Mus musculus Jakmip3 (Janus kinase and microtubule-interacting protein 3) [Q5DTN8]

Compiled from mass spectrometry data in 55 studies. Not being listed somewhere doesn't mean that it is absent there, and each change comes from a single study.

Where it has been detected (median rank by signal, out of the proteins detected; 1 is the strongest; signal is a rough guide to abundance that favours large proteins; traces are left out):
* naive CD4+ T cells: no. 890 of 3100 (1 study)
* striatum: no. 1800 of 7200 (4 studies, 1400 to 2000)
* cerebellum: no. 2100 of 6800 (2 studies, 2100 to 2200)
* dorsal root ganglion: no. 2400 of 8800 (2 studies, 1500 to 3300)
* cortical cultures (Mus musculus with Human alphaherpesvirus 1): no. 1800 of 4100 (1 study)
* midbrain: no. 2100 of 5100 (1 study)
* thalamus: no. 3000 of 8800 (1 study)
* brain: no. 2700 of 6600 (15 studies, middle half 2400 to 3600)
* neural stem cells: no. 2400 of 4000 (1 study)
* cerebral cortex: no. 3100 of 6600 (5 studies, 950 to 4500)
* hippocampus: no. 2900 of 5900 (14 studies, middle half 2500 to 4000)
* cortical cultures: no. 2500 of 4200 (1 study)
* primary neurons: no. 3800 of 9200 (1 study)
* cortical GFP-negative cells: no. 2600 of 3900 (2 studies, 2000 to 3100)
* cortical neurons: no. 3800 of 8600 (1 study)
* hypothalamus: no. 3900 of 6700 (2 studies, 3500 to 4400)
* prefrontal cortex: no. 3800 of 6300 (2 studies, 3300 to 4400)
* kidney: no. 5600 of 11000 (1 study)

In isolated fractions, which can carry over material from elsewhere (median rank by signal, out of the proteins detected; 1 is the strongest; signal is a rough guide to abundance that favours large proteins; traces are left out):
* MIN6 cells, extracellular vesicles: no. 94 of 1100 (1 study)
* cerebral cortex, synaptoneurosomes: no. 1800 of 8600 (1 study)
* striatum, synaptosomes: no. 1800 of 7800 (1 study)
* gonadal white adipocytes, culture medium: no. 1800 of 6900 (1 study)

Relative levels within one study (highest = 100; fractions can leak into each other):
* brain 100, liver 59, kidney 46
* sciatic nerve 100, dorsal root ganglion 41, dorsal spinal cord 39

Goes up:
* ultrapure mitochondria isolated from hearts of 11-week-old mice | Ssbp1 knockout vs control | 2.3-fold (n=5)

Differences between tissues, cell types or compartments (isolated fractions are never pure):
* Mus musculus | kidney vs brain | 9.2-fold lower (n=2)
* Mus musculus | kidney vs brain | 2.2-fold lower (n=2)
* Mus musculus | liver vs brain | 150-fold lower (n=2)
* Mus musculus | liver vs brain | 1.7-fold lower (n=2)

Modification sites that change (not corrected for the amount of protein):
* S383 phosphorylation (Q5DTN8): striatum of mice | low dose SKF vs vehicle | quantified only in vehicle (n=4)
* S622 phosphorylation (Q5DTN8): cortex of 4-6 week-old mice | TrkC D240A;D242A knock-in vs wild type | 2.1-fold lower (n=4)